**Trypanosoma cruzi Protein disulfide-isomerase (Tc00.1047053507611.370)**

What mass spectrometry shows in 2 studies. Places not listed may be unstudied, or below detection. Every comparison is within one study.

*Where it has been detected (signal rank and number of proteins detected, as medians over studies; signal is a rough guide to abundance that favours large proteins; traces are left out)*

epimastigotes | rank 110 of 7500 (1 study)
amastigotes | rank 120 of 4700 (1 study)
trypomastigotes | rank 130 of 3400 (1 study)
cultured cells | rank 380 of 1900 (1 study)
cultured cells | rank 480 of 1900 (1 study)